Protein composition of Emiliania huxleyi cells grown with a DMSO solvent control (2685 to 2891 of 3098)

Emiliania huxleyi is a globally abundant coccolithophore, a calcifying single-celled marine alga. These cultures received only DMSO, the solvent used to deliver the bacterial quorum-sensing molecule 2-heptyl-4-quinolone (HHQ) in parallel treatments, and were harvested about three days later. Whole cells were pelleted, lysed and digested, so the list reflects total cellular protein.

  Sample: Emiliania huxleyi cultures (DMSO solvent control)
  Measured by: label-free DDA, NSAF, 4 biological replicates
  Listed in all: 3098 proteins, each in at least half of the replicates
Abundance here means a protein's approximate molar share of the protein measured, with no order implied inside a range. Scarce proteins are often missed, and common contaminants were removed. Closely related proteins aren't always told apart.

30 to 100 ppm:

| gene | description |
| --- | --- |
| CMPDT | Bifunctional chorismate mutase/prephenate dehydratase |
| EMIHUDRAFT_102097 | Uncharacterized protein |
| EMIHUDRAFT_104048 | SET domain-containing protein |
| EMIHUDRAFT_104745 | Protochlorophyllide reductase |
| EMIHUDRAFT_106310 | Uncharacterized protein |
| EMIHUDRAFT_109290 | Uncharacterized protein |
| EMIHUDRAFT_111458 | UBA domain-containing protein |
| EMIHUDRAFT_112955 | Uncharacterized protein |
| EMIHUDRAFT_113467 | CSD domain-containing protein |
| EMIHUDRAFT_114073 | Uncharacterized protein |
| EMIHUDRAFT_194389 | Uncharacterized protein |
| EMIHUDRAFT_197255 | Phosphoglycerate mutase-like protein |
| EMIHUDRAFT_201577 | SURP motif domain-containing protein |
| EMIHUDRAFT_202165 | Uncharacterized protein |
| EMIHUDRAFT_206589 | Acetylserotonin O-methyltransferase-like protein |
| EMIHUDRAFT_210675 | Carboxylesterase type B domain-containing protein |
| EMIHUDRAFT_211218 | Uncharacterized protein |
| EMIHUDRAFT_213135 | Uncharacterized protein |
| EMIHUDRAFT_225084 | Chromo domain-containing protein |
| EMIHUDRAFT_226503 | Uncharacterized protein |
| EMIHUDRAFT_231208 | Uncharacterized protein |
| EMIHUDRAFT_240889 | Uncharacterized protein |
| EMIHUDRAFT_354643 | Inosine/uridine-preferring nucleoside hydrolase domain-containing protein |
| EMIHUDRAFT_356209 | ER lumen protein-retaining receptor |
| EMIHUDRAFT_360952 | Uncharacterized protein |
| EMIHUDRAFT_362575 | Putative phosphoglucomutase 3 |
| EMIHUDRAFT_417896 | Helicase C-terminal domain-containing protein |
| EMIHUDRAFT_419034 | PRP1 splicing factor N-terminal domain-containing protein |
| EMIHUDRAFT_426064 | Casein kinase II subunit beta |
| EMIHUDRAFT_432471 | Uncharacterized protein |
| EMIHUDRAFT_432907 | Glutathione S-transferase |
| EMIHUDRAFT_433012 | Uncharacterized protein |
| EMIHUDRAFT_433441 | Alpha-galactosidase |
| EMIHUDRAFT_433458 | Tetratricopeptide repeat protein |
| EMIHUDRAFT_434786 | NECAP PHear domain-containing protein |
| EMIHUDRAFT_435247 | Uncharacterized protein |
| EMIHUDRAFT_435301 | Calnexin |
| EMIHUDRAFT_435337 | Uncharacterized protein |
| EMIHUDRAFT_436762 | Uncharacterized protein |
| EMIHUDRAFT_438930 | Uncharacterized protein |
| EMIHUDRAFT_439583 | Delta(14)-sterol reductase |
| EMIHUDRAFT_443869 | Putative alcohol dehydrogenase |
| EMIHUDRAFT_447941 | CBM1 domain-containing protein |
| EMIHUDRAFT_448425 | Protein kinase domain-containing protein |
| EMIHUDRAFT_449267 | Uncharacterized protein |
| EMIHUDRAFT_449550 | Uncharacterized protein |
| EMIHUDRAFT_450265 | Uncharacterized protein |
| EMIHUDRAFT_450611 | Uncharacterized protein |
| EMIHUDRAFT_451285 | Uncharacterized protein |
| EMIHUDRAFT_452262 | NIF system FeS cluster assembly NifU C-terminal domain-containing protein |
| EMIHUDRAFT_452733 | NAD-dependent epimerase/dehydratase domain-containing protein |
| EMIHUDRAFT_453703 | AB hydrolase-1 domain-containing protein |
| EMIHUDRAFT_454415 | Subtilisin |
| EMIHUDRAFT_454614 | Uncharacterized protein |
| EMIHUDRAFT_455796 | Uncharacterized protein |
| EMIHUDRAFT_456063 | Uncharacterized protein |
| EMIHUDRAFT_457656 | Glycosyl transferase family 1 domain-containing protein |
| EMIHUDRAFT_461177 | PDZ domain-containing protein |
| EMIHUDRAFT_462234 | Ribonuclease |
| EMIHUDRAFT_462848 | Terpene cyclase/mutase family member |
| EMIHUDRAFT_462931 | Uncharacterized protein |
| EMIHUDRAFT_463151 | Alkyl hydroperoxide reductase subunit C/ Thiol specific antioxidant domain-containing protein |
| EMIHUDRAFT_463519 | Pre-mRNA-processing factor 17 |
| EMIHUDRAFT_466958 | FHA domain-containing protein |
| EMIHUDRAFT_467388 | Glutaredoxin domain-containing protein |
| EMIHUDRAFT_468049 | Carnitine O-acyltransferase |
| EMIHUDRAFT_468203 | SMP-LTD domain-containing protein |
| EMIHUDRAFT_468503 | Fe2OG dioxygenase domain-containing protein |
| EMIHUDRAFT_469213 | Choice-of-anchor I domain-containing protein |
| EMIHUDRAFT_471229 | ATP-dependent RNA helicase |
| EMIHUDRAFT_69517 | ATP-dependent metalloprotease FtsH |
| EMIHUDRAFT_71449 | Methionine--tRNA ligase |
| EMIHUDRAFT_79493 | Methyltransferase domain-containing protein |
| EMIHUDRAFT_96482 | Glucuronate isomerase |
| EMIHUDRAFT_98784 | Uncharacterized protein |
| EPSPS1 | EPSP synthase |
| G6PDH1 | Glucose-6-phosphate dehydrogenase |
| PDK4 | Putative pyruvate dehydrogenase kinase |
| PKS10 | Polyketide synthase |
| PKS11 | Polyketide synthase |
| VDE2 | Violaxanthin de-epoxidase |

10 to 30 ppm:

| gene name | protein |
| --- | --- |
| EMIHUDRAFT_102700 | NAD-dependent epimerase/dehydratase domain-containing protein |
| EMIHUDRAFT_103783 | non-specific serine/threonine protein kinase |
| EMIHUDRAFT_104686 | SAM domain-containing protein |
| EMIHUDRAFT_106538 | Uncharacterized protein |
| EMIHUDRAFT_107901 | Uncharacterized protein |
| EMIHUDRAFT_108216 | Protein kinase domain-containing protein |
| EMIHUDRAFT_110031 | N-acetyltransferase domain-containing protein |
| EMIHUDRAFT_114233 | RRM domain-containing protein |
| EMIHUDRAFT_116913 | MBD domain-containing protein |
| EMIHUDRAFT_120335 | Uncharacterized protein |
| EMIHUDRAFT_120600 | Cyclodeaminase/cyclohydrolase domain-containing protein |
| EMIHUDRAFT_120759 | Uncharacterized protein |
| EMIHUDRAFT_121144 | Endonuclease/exonuclease/phosphatase domain-containing protein |
| EMIHUDRAFT_122449 | Uncharacterized protein |
| EMIHUDRAFT_196278 | Amidase |
| EMIHUDRAFT_196740 | Uncharacterized protein |
| EMIHUDRAFT_197398 | TLDc domain-containing protein |
| EMIHUDRAFT_203737 | Uncharacterized protein |
| EMIHUDRAFT_203738 | Glycosyltransferase 2-like domain-containing protein |
| EMIHUDRAFT_205479 | Cyclophilin type peptidyl-prolyl cis-trans isomerase |
| EMIHUDRAFT_211661 | Uncharacterized protein |
| EMIHUDRAFT_216961 | Methyltransferase domain-containing protein |
| EMIHUDRAFT_217198 | FAD-binding PCMH-type domain-containing protein |
| EMIHUDRAFT_217648 | Putative ubiquinone biosynthesis protein |
| EMIHUDRAFT_219492 | Endonuclease/exonuclease/phosphatase domain-containing protein |
| EMIHUDRAFT_221641 | MPBQ/MBSQ family SAM-binding methyltransferase profile domain-containing protein |
| EMIHUDRAFT_225666 | NAD(P)-binding domain-containing protein |
| EMIHUDRAFT_225735 | Cation/H+ exchanger transmembrane domain-containing protein |
| EMIHUDRAFT_225987 | Ubiquitin conjugation factor E4 core domain-containing protein |
| EMIHUDRAFT_231714 | RanBP2-type domain-containing protein |
| EMIHUDRAFT_236487 | Uncharacterized protein |
| EMIHUDRAFT_236859 | N-acetyltransferase domain-containing protein |
| EMIHUDRAFT_242970 | methionine synthase |
| EMIHUDRAFT_246827 | Protein phosphatase |
| EMIHUDRAFT_352461 | RRM domain-containing protein |
| EMIHUDRAFT_352521 | Zinc transporter ZIP11 |
| EMIHUDRAFT_355975 | Uncharacterized protein |
| EMIHUDRAFT_359202 | Uncharacterized protein |
| EMIHUDRAFT_362921 | ShKT domain-containing protein |
| EMIHUDRAFT_40952 | Suppressor of forked domain-containing protein |
| EMIHUDRAFT_414421 | non-specific serine/threonine protein kinase |
| EMIHUDRAFT_415505 | Uncharacterized protein |
| EMIHUDRAFT_416815 | 3-mercaptopyruvate sulfurtransferase |
| EMIHUDRAFT_418014 | Serine/threonine-protein phosphatase |
| EMIHUDRAFT_421422 | Uncharacterized protein |
| EMIHUDRAFT_423761 | Biotin synthase, BioB |
| EMIHUDRAFT_424835 | Lon protease homolog |
| EMIHUDRAFT_426690 | Histidinol phosphate aminotransferase |
| EMIHUDRAFT_427076 | Nop domain-containing protein |
| EMIHUDRAFT_427430 | Short chain dehydrogenase |
| EMIHUDRAFT_434759 | Vacuolar import/degradation Vid27 C-terminal domain-containing protein |
| EMIHUDRAFT_436411 | Uncharacterized protein |
| EMIHUDRAFT_436484 | Retinol dehydrogenase |
| EMIHUDRAFT_437142 | Putative alcohol dehydrogenase |
| EMIHUDRAFT_437321 | Peptidase S9A N-terminal domain-containing protein |
| EMIHUDRAFT_438212 | Uncharacterized protein |
| EMIHUDRAFT_438954 | CRAL-TRIO domain-containing protein |
| EMIHUDRAFT_439552 | 3-ketoacyl-CoA synthase |
| EMIHUDRAFT_441490 | Steroid 5-alpha reductase C-terminal domain-containing protein |
| EMIHUDRAFT_441606 | Endoplasmic reticulum oxidoreductin 1 |
| EMIHUDRAFT_441778 | Uncharacterized protein |
| EMIHUDRAFT_443944 | Uncharacterized protein |
| EMIHUDRAFT_444338 | PH domain-containing protein |
| EMIHUDRAFT_445358 | Uncharacterized protein |
| EMIHUDRAFT_445572 | NADPH-dependent FMN reductase-like domain-containing protein |
| EMIHUDRAFT_446287 | Antistasin-like domain-containing protein |
| EMIHUDRAFT_446637 | V-type proton ATPase subunit S1/VOA1 transmembrane domain-containing protein |
| EMIHUDRAFT_447899 | TLC domain-containing protein |
| EMIHUDRAFT_448126 | FHA domain-containing protein |
| EMIHUDRAFT_448407 | Myosin motor domain-containing protein |
| EMIHUDRAFT_449003 | Chaperone DnaK |
| EMIHUDRAFT_449161 | AAA+ ATPase domain-containing protein |
| EMIHUDRAFT_449603 | CobQ/CobB/MinD/ParA nucleotide binding domain-containing protein |
| EMIHUDRAFT_449653 | Signal recognition particle subunit SRP68 |
| EMIHUDRAFT_450768 | ATP-dependent protease La |
| EMIHUDRAFT_450877 | Mitochondrial fission process protein 1 |
| EMIHUDRAFT_451093 | ATPase family associated with various cellular activities |
| EMIHUDRAFT_451481 | DNA-directed RNA polymerase subunit |
| EMIHUDRAFT_452167 | Uncharacterized protein |
| EMIHUDRAFT_452658 | Mannitol dehydrogenase C-terminal domain-containing protein |
| EMIHUDRAFT_452884 | Methyltransferase type 11 domain-containing protein |
| EMIHUDRAFT_453537 | ABC1 atypical kinase-like domain-containing protein |
| EMIHUDRAFT_454228 | Uncharacterized protein |
| EMIHUDRAFT_454278 | Dymeclin |
| EMIHUDRAFT_454826 | Endonuclease/exonuclease/phosphatase domain-containing protein |
| EMIHUDRAFT_454904 | Ubiquitin-like domain-containing protein |
| EMIHUDRAFT_455437 | N-acetyltransferase domain-containing protein |
| EMIHUDRAFT_456056 | Uncharacterized protein |
| EMIHUDRAFT_456588 | DNA-directed RNA polymerase subunit beta |
| EMIHUDRAFT_456815 | Putative cell division cycle protein 23, CDC23 |
| EMIHUDRAFT_457430 | Protein kinase domain-containing protein |
| EMIHUDRAFT_459022 | Uncharacterized protein |
| EMIHUDRAFT_459414 | Right handed beta helix domain-containing protein |
| EMIHUDRAFT_461074 | Insulin degrading metallo proteinase |
| EMIHUDRAFT_461082 | Cation/H+ exchanger domain-containing protein |
| EMIHUDRAFT_462197 | E3 ubiquitin protein ligase |
| EMIHUDRAFT_462667 | ribose-phosphate diphosphokinase |
| EMIHUDRAFT_462816 | ubiquitinyl hydrolase 1 |
| EMIHUDRAFT_462847 | Uncharacterized protein |
| EMIHUDRAFT_465191 | Putative threonine/serine dehydratase |
| EMIHUDRAFT_465823 | Putative ABC transporter |
| EMIHUDRAFT_466107 | N-acetyltransferase domain-containing protein |
| EMIHUDRAFT_466218 | OBG-type G domain-containing protein |
| EMIHUDRAFT_466352 | Uncharacterized protein |
| EMIHUDRAFT_466532 | Uncharacterized protein |
| EMIHUDRAFT_466723 | Plastocyanin-like domain-containing protein |
| EMIHUDRAFT_467056 | Uncharacterized protein |
| EMIHUDRAFT_467231 | Glucosylceramidase |
| EMIHUDRAFT_468238 | CS domain-containing protein |
| EMIHUDRAFT_468400 | TOG domain-containing protein |
| EMIHUDRAFT_468513 | Uncharacterized protein |
| EMIHUDRAFT_468865 | Calmodulin |
| EMIHUDRAFT_471240 | SSD domain-containing protein |
| EMIHUDRAFT_51576 | RNA helicase |
| EMIHUDRAFT_64961 | 3-hydroxyisobutyrate dehydrogenase |
| EMIHUDRAFT_65967 | Deoxyribodipyrimidine photo-lyase |
| EMIHUDRAFT_66059 | Uncharacterized protein |
| EMIHUDRAFT_66324 | Eukaryotic translation initiation factor 5B |
| EMIHUDRAFT_66963 | NADH-cytochrome b5 reductase |
| EMIHUDRAFT_67081 | Plasma membrane ATPase |
| EMIHUDRAFT_69788 | Cyclic nucleotide-binding domain-containing protein |
| EMIHUDRAFT_72710 | Uncharacterized protein |
| EMIHUDRAFT_74740 | Protease Do-like PDZ domain-containing protein |
| EMIHUDRAFT_76106 | Putative mercuric reductase |
| EMIHUDRAFT_78388 | Putative alcohol dehydrogenase |
| GTR2-1 | GTR2, GTR/RAG family GTPase |